# Oryza sativa peptidylprolyl isomerase (Os02g0491400)

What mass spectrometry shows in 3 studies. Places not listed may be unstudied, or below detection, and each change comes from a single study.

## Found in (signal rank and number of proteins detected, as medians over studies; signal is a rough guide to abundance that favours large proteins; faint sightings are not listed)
• leaf	no. 3300 of 7500 (3 studies, 2100 to 3500)
• seed	no. 4000 of 6000 (1 study)

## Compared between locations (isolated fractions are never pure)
• seed vs leaf, in Oryza sativa: 1.7× lower (n=3)